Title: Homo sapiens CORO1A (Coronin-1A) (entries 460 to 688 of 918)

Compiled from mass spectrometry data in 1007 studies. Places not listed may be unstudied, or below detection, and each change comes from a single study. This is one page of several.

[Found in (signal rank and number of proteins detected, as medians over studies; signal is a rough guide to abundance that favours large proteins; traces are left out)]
• LS180 cells [#3700 of 11000 (1 study)]
• PEO1 cells [#2800 of 6300 (1 study)]
• trophectoderm-like cells [#3300 of 8600 (1 study)]
• SK-MEL-239 cells [#2500 of 4700 (1 study)]
• U2OS cells [#3100 of 7500 (6 studies, 1800 to 4400)]
• A375 cells [#2900 of 6400 (8 studies, middle half 1900 to 3400)]
• embryonic stem cells [#3500 of 9300 (2 studies)]
• pancreatic islets [#2800 of 5800 (2 studies, 2600 to 2900)]
• differentiated neural progenitor cells [#2800 of 5900 (1 study)]
• keratinocytes [#2300 of 3800 (3 studies, 1900 to 2300)]
• soleus muscle [#2200 of 3600 (1 study)]
• low-grade serous ovarian carcinoma cell lines [#2800 of 5500 (1 study)]
• bone marrow mesenchymal stem cells [#2800 of 5500 (2 studies, 2600 to 3000)]
• Hep3B2.1-7 cells [#3100 of 6600 (1 study)]
• interventricular septum [#2800 of 5400 (1 study)]
• osteosarcoma cells [#3200 of 7100 (1 study)]
• H460 cells [#3100 of 6500 (1 study)]
• LGG275 astrocytoma cells [#2800 of 5300 (1 study)]
• HAP1 cells [#3300 of 7100 (9 studies, middle half 2400 to 3800)]
• cancer-associated fibroblasts [#3100 of 6400 (1 study)]
• MCF10A cells [#3300 of 7300 (4 studies, 2300 to 4500)]
• HGEK-16 gingival keratinocytes (Homo sapiens with Aggregatibacter actinomycetemcomitans) [#2300 of 3300 (1 study)]
• hTERT RPE-1 cells [#3500 of 7800 (2 studies, 3300 to 3600)]
• EGI-1 cells [#3100 of 5800 (1 study)]
• N/TERT keratinocytes [#2800 of 4700 (1 study)]
• AsPC-1 cells [#2600 of 4000 (1 study)]
• HepG2 cells [#3600 of 7700 (13 studies, middle half 2900 to 4500)]
• Flp-In T-REx 293 cells [#3700 of 8300 (1 study)]
• HFFF-TERT fibroblasts (Homo sapiens with Human betaherpesvirus 5) [#3600 of 7800 (1 study)]
• iPSC-derived cardiomyocyte differentiation culture [#2700 of 4400 (1 study)]
• PANC-1 cells [#3800 of 8200 (2 studies, 3000 to 4600)]
• OV81.2 cells [#3600 of 7200 (1 study)]
• colon cancer cells [#3300 of 6100 (1 study)]
• COR-L24 cells [#3900 of 8500 (1 study)]
• MIA PaCa-2 cells [#3600 of 7000 (3 studies)]
• urothelial cells [#3800 of 7500 (1 study)]
• MRC-5 cells (Homo sapiens with Simian adenovirus Y25 with Severe acute respiratory syndrome coronavirus 2) [#3300 of 5900 (1 study)]
• HBEC3-KT cells [#3000 of 4600 (1 study)]
• lentoid bodies [#4100 of 8700 (1 study)]
• induced hepatocytes [#3400 of 5900 (1 study)]
• HEK293T cells [#3800 of 7400 (13 studies, middle half 3100 to 4200)]
• HaCaT cells [#4000 of 8400 (3 studies, 3000 to 4900)]
• HMC3 cells [#4000 of 8100 (2 studies, 2500 to 5400)]
• SK-MEL-28 cells [#4600 of 11000 (1 study)]
• anterior lens capsule [#3300 of 5500 (1 study)]
• LPS141 cells [#3700 of 6600 (1 study)]
• kidney tubular epithelial cells [#4300 of 9200 (1 study)]
• HPNE cells [#3200 of 4900 (1 study)]
• 1321N1 cells [#4700 of 11000 (1 study)]
• cancer cell lines [#3800 of 6900 (2 studies, 3300 to 4300)]
• Huh7 cells [#4500 of 9800 (3 studies, 3400 to 6500)]
• urothelial cells (Homo sapiens with BK polyomavirus) [#4000 of 7500 (1 study)]
• gastric cancer cell lines [#4000 of 7500 (1 study)]
• MRC-5 cells [#3600 of 5900 (1 study)]
• blood outgrowth endothelial cells [#4300 of 8300 (1 study)]
• CaOV3 cells [#3400 of 5000 (1 study)]
• iPSC-derived astrocytes [#3900 of 6900 (2 studies, 3400 to 4500)]
• LNCaP cells [#4500 of 8800 (1 study)]
• astrocytes (Homo sapiens with Human immunodeficiency virus 1 with Severe acute respiratory syndrome coronavirus 2) [#3600 of 5600 (1 study)]
• hepatocytes [#3500 of 5200 (1 study)]
• HEK293 cells [#4200 of 7200 (18 studies, middle half 3400 to 4700)]
• astrocytes (Homo sapiens with Severe acute respiratory syndrome coronavirus 2) [#3700 of 5600 (1 study)]
• embryoid bodies [#4200 of 7200 (1 study)]
• AC16 cells [#4000 of 6500 (2 studies, 3400 to 4500)]
• osteoblasts [#4200 of 7100 (1 study)]
• stem cell-derived cerebral organoids [#3700 of 5600 (1 study)]
• MDA-MB-231 cells [#4200 of 7000 (5 studies, 2200 to 5600)]
• HCT116 cells [#4100 of 6700 (9 studies, middle half 3200 to 5200)]
• T-REx-293 cells [#4800 of 8900 (1 study)]
• aortic endothelial cells [#4700 of 8600 (1 study)]
• dermal microvascular endothelial cells [#4200 of 6700 (2 studies, 3800 to 4500)]
• HaCaT cells (Homo sapiens with Human alphaherpesvirus 1) [#3900 of 5800 (1 study)]
• DAOY cells [#4300 of 7000 (1 study)]
• HEK293 Flp-In cells [#4700 of 8400 (1 study)]
• LX-2 cells [#4400 of 7300 (2 studies, 4200 to 4700)]
• fibroblasts (Homo sapiens with Murine respirovirus) [#4400 of 7300 (1 study)]
• fibroblasts [#4400 of 7300 (3 studies, 4000 to 4900)]
• A549 cells [#4600 of 8000 (5 studies, 3300 to 6500)]
• HUVEC-CS cells [#4000 of 5900 (1 study)]
• OVCAR-8 cells [#4100 of 6300 (2 studies, 4000 to 4300)]
• HFFF-TERT fibroblasts [#4300 of 6900 (2 studies, 3400 to 5300)]
• fibroblasts (Homo sapiens with human cytomegalovirus) [#4300 of 6600 (1 study)]
• HFFF-TERT fibroblasts (Homo sapiens with Vaccinia virus) [#4400 of 6900 (2 studies, 3400 to 5400)]
• liver endothelial cells [#4900 of 8400 (1 study)]
• liver spheroids [#4100 of 5900 (1 study)]
• lung endothelial cells [#5000 of 8500 (1 study)]
• proximal tubular epithelial cells [#4300 of 6400 (1 study)]
• A-498 cells [#4700 of 7400 (1 study)]
• foreskin fibroblasts [#4700 of 7200 (1 study)]
• cultured breast cell line [#4600 of 6900 (1 study)]
• cardiac endothelial cells [#5100 of 8400 (1 study)]
• SNU-423 cells [#4600 of 6600 (1 study)]
• QBI-293 cells [#4700 of 7000 (1 study)]
• brain endothelial cells [#5200 of 8500 (1 study)]
• HT-1080 cells [#5200 of 8500 (2 studies, 5100 to 5400)]
• renal proximal tubular epithelial cells [#4900 of 7500 (1 study)]
• organotypic epidermis [#4700 of 6700 (1 study)]
• GAMG cells [#5000 of 7400 (1 study)]
• renal proximal tubular epithelial cells (Homo sapiens with BK polyomavirus) [#5100 of 7500 (1 study)]
• OV231 cells [#5000 of 7200 (1 study)]
• 293T cells (Homo sapiens with Severe acute respiratory syndrome coronavirus 2) [#5200 of 7600 (1 study)]
• 293T cells [#5200 of 7600 (1 study)]
• kidney endothelial cells [#5700 of 8500 (1 study)]
• iPSC-derived cardiomyocytes [#6700 of 11000 (1 study)]
• endothelial colony forming cells [#5800 of 8300 (1 study)]

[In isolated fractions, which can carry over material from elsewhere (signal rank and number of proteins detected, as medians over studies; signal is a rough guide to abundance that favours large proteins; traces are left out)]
• CD4+ T cells, extracellular vesicles [#13 of 1000 (1 study)]
• activated naive B cells, cytoplasm [#11 of 560 (1 study)]
• KE-37 cells, centrosomes [#29 of 3000 (1 study)]
• neutrophils, cytosol [#20 of 980 (2 studies, 14 to 27)]
• U937 cells, culture medium [#35 of 2100 (1 study)]
• apoptotic bodies, extracellular vesicles [#38 of 2200 (1 study)]
• PLB-985 cells, extracellular vesicles [#36 of 1500 (1 study)]
• natural killer cells, extracellular vesicles [#25 of 700 (1 study)]
• PLB-985 cells, extracellular vesicles (Homo sapiens with Aspergillus fumigatus) [#37 of 1500 (1 study)]
• regulatory T cells, extracellular vesicles [#31 of 840 (1 study)]
• CD8+ T cells, extracellular vesicles [#26 of 580 (1 study)]
• primary NK cells, extracellular vesicles [#46 of 1700 (1 study)]
• circulating angiogenic cells, culture medium [#37 of 1100 (1 study)]
• Jurkat cells, extracellular vesicles [#64 of 3100 (2 studies, 27 to 100)]
• neutrophils, neutrophil extracellular traps [#25 of 400 (2 studies, 20 to 30)]
• HL-60 cells, SMA-resistant membranes [#52 of 1400 (1 study)]
• appendix, lysosome-enriched fraction [#70 of 2100 (1 study)]
• T cells, extracellular vesicles [#36 of 560 (1 study)]
• MOLM-14 cells, extracellular vesicles [#84 of 2800 (1 study)]
• KG-1a cells, SMA-resistant membranes [#86 of 2700 (1 study)]
• HL-60 cells, nucleus [#70 of 1600 (2 studies, 10 to 130)]
• SU-DHL-5 cells, chromatin [#110 of 3400 (1 study)]
• Jurkat cells, SMA-resistant membranes [#75 of 1500 (1 study)]
• MDA-MB-231 cells, exosomes [#49 of 530 (1 study)]
• U937-derived macrophages, culture medium [#30 of 180 (1 study)]
• HEK293 cells, nucleoplasm [#140 of 4000 (1 study)]
• wound fluid, peptide fraction (<30 kDa filtrate) [#68 of 840 (1 study)]
• A3.01 cells, extracellular vesicles [#65 of 770 (1 study)]
• platelets, secretome [#110 of 1900 (1 study)]
• BLaER1 cells, chromatin [#190 of 4800 (1 study)]
• saliva, extracellular vesicles [#85 of 900 (2 studies, 68 to 100)]
• frontal cortex, sarkosyl-insoluble fraction [#130 of 2100 (1 study)]
• HEK293 cells, nucleus [#110 of 1200 (1 study)]
• C91/PL cells, virions (Homo sapiens with Human T-lymphotropic virus 1) [#150 of 2100 (1 study)]
• MM.1S cells, cell surface [#180 of 2900 (1 study)]
• spinal microtissues, culture medium [#100 of 830 (1 study)]
• THP-1 macrophages, culture medium [#120 of 1100 (2 studies, 26 to 220)]
• MDS-L cells, nucleus [#190 of 2400 (1 study)]
• platelets, extracellular vesicles [#120 of 810 (1 study)]
• MOLM-13 cells, mitochondria [#200 of 2100 (1 study)]
• TOM-1 cells, cell surface [#210 of 2300 (1 study)]
• cerebral cortex, sarkosyl-insoluble fraction [#200 of 1800 (1 study)]
• 3D bone model, culture medium [#220 of 2300 (1 study)]
• CD4+ T cells, cell surface [#100 of 420 (1 study)]
• white matter, extracellular vesicles [#310 of 3500 (1 study)]
• lung, soluble fraction [#260 of 2300 (1 study)]
• salivary pellicle, 3-min pellicle [#120 of 440 (1 study)]
• HCT116 cells, extracellular vesicles [#140 of 630 (1 study)]
• blood plasma, extracellular vesicles [#220 of 1500 (5 studies, 190 to 480)]
• 786-O cells, extracellular vesicles [#160 of 690 (1 study)]
• iPSC-derived cortical neurons, insoluble fraction [#370 of 3200 (1 study)]
• cerebral cortex, synaptoneurosomes [#480 of 5400 (1 study)]
• HAP1 cells, nucleus [#330 of 2400 (1 study)]
• hemodialysis filter membrane eluate, eluate [#220 of 1000 (1 study)]
• brain, sarkosyl-insoluble fraction [#360 of 2500 (1 study)]
• mesenchymal stromal cells, extracellular vesicles [#340 of 2200 (1 study)]
• leukocyte- and platelet-rich fibrin, culture medium [#230 of 900 (1 study)]
• blood plasma, depleted of abundant proteins [#360 of 2200 (5 studies, 170 to 640)]
• ascites, extracellular vesicles [#420 of 2900 (1 study)]
• RPMI 8226 cells, cell surface [#420 of 2900 (2 studies, 360 to 490)]
• K562 cells, extracellular vesicles [#280 of 1200 (1 study)]
• bronchoalveolar lavage fluid, depleted of abundant proteins [#340 of 1700 (1 study)]
• monocyte-derived macrophages, culture medium [#250 of 930 (1 study)]
• bone marrow, extracellular vesicles [#270 of 950 (1 study)]
• SEM cells, cell surface [#420 of 2400 (1 study)]
• MCF-7 cells, extracellular vesicles [#430 of 2400 (2 studies, 360 to 500)]
• BEAS-2B cells, nucleus [#540 of 3600 (1 study)]
• AMO-1 cells, cell surface [#470 of 2600 (3 studies, 110 to 570)]
• EBV B lymphoblastoid cells, cell surface [#480 of 2700 (1 study)]
• BV-173 cells, cell surface [#480 of 2500 (1 study)]
• HBEC34-KT cells, culture medium [#360 of 1400 (1 study)]
• frontal cortex, aggregate-depleted supernatant [#380 of 1500 (1 study)]
• angular gyrus, sarkosyl-insoluble fraction [#880 of 7500 (1 study)]
• KOPN-8 cells, cell surface [#480 of 2100 (1 study)]
• NCI-H2081 cells, culture medium [#400 of 1400 (1 study)]
• SUP-B15 cells, cell surface [#550 of 2300 (1 study)]
• angular gyrus, Sarkosyl-soluble fraction [#720 of 4000 (1 study)]
• SK-BR-3 cells, membranes [#580 of 2500 (1 study)]
• BxPC-3 cells, culture medium [#600 of 2600 (1 study)]
• BEL-1 cells, cell surface [#580 of 2300 (1 study)]
• THP-1 cells, culture medium [#540 of 2000 (1 study)]
• ARH-77 cells, cell surface [#660 of 2500 (1 study)]
• breast adipose tissue, extracellular vesicles [#630 of 2300 (1 study)]
• MEG-01 cells, secretome [#640 of 2300 (1 study)]
• pancreatic cancer cell lines, nucleus [#740 of 2800 (1 study)]
• liver, low-speed pellet [#890 of 3600 (1 study)]
• neuroblastoma xenograft, plasma membrane [#980 of 4400 (1 study)]
• fetal cortex cerebroids, cellular CHAPS-soluble fraction [#780 of 2700 (1 study)]
• pancreatic cancer cell lines, culture medium [#980 of 4100 (1 study)]
• K562 cells, lysosomal insoluble fraction [#920 of 3600 (1 study)]
• K562 cells, NP-40-soluble fraction [#1200 of 5400 (1 study)]
• plasma cells, cell surface [#960 of 3500 (1 study)]
• brain white matter, myelin [#1100 of 4600 (1 study)]
• cerebral cortex, microvessels [#1300 of 6100 (1 study)]
• cancer-associated fibroblasts, culture medium [#1100 of 4100 (1 study)]
• IMR-90 cells, soluble fraction [#1500 of 7100 (1 study)]
• hippocampus, lysis buffer extract [#1100 of 4300 (1 study)]
• IMR-90 cells, insoluble fraction [#1600 of 7300 (1 study)]
• lung cancer cell lines, culture medium [#1200 of 4100 (1 study)]
• hippocampus, RIPA buffer extract [#1200 of 4200 (1 study)]

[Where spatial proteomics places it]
• cytosol [NCI-H2009 cells, SGBS preadipocytes, THP-1 cells]
• cytosol, including cytoskeleton [HCC827 cells, MCF7 cells]

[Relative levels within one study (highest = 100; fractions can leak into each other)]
• haematopoietic and lymphoid cancer cell lines 100, breast cancer cell lines 8, large intestine cancer cell lines 7, soft tissue cancer cell lines 7, down to thyroid cancer cells 3
• SK-BR-3 cells 100, MCF7 cells 58, HCC1187 cells 37, HCC1954 cells 36, down to BT-549 cells 22
• SUM149PT cells 100, HCC1143 cells 45, HCC1419 cells 40, MDA-MB-157 cells 38, down to T47D cells 19
• SUM185PE cells 100, HCC1599 cells 35, MDA-MB-468 cells 34, HCC1937 cells 31, down to MDA-MB-453 cells 14
• cortical neurons 100, neural progenitor cells 12, induced pluripotent stem cells 4
• induced pluripotent stem cells 100, embryoid bodies 43, foreskin fibroblasts 37
• induced pluripotent stem cells 100, RKO cells 69, HT-29 cells 43
• TOM-1 cells cell surface 100, SEM cells cell surface 45, EBV B lymphoblastoid cells cell surface 35, BV-173 cells cell surface 32, down to RS4;11 cells cell surface 16
• OCI-AML2 cells 100, SD-1 cells 99, SKM-1 cells 98, SIG-M5 cells 96, down to SET-2 cells 5
• TALL-104 cells 100, COG-LL-317 cells 65, MOLT-16 cells 54, COG-LL-394h cells 53, down to RPMI-8402 cells 16
• TT cells 100, SU.86.86 cells 39, KYSE-270 cells 10, COR-L24 cells 5
• SK-BR-3 cells membranes 100
• Jurkat cells 100, SK-N-AS cells 1, CAL-33 cells 1, HEK293T cells 1
• stromal vascular fraction 100, white adipose tissue 17, adipocytes 2
• SNU-182 cells 100, HepG2 cells 57, PH5CH hepatocytes 51, Hep3B cells 34, down to HuH-1 cells 2
• Jurkat cells 100, MCF7 cells 9, NCI-H2030 cells 5, SK-MEL-147 cells 4, down to A431 cells 1
• U266 cells extracellular vesicles 100, MM.1S cells extracellular vesicles 65, H929 cells extracellular vesicles 8
• SW1990 cells 100, PANC-1 cells 17, MIA PaCa-2 cells 13, AsPC-1 cells 12, down to Panc 10.05 cells 4
• SNU-182 cells 100, PH5CM-LTb1 cells 75, PH5CH-LTm cells 75, HepG2 cells 57, down to HuH-1 cells 2
• gastric tumor tissue immune cells 100, gastric tumor stroma 14, gastric tumor tissue 5
• fractions of neural stem cells: nucleus 100, cytosol 45, whole 38
• NOMO-1 cells 100, K562 cells 4, MOLM-16 cells 4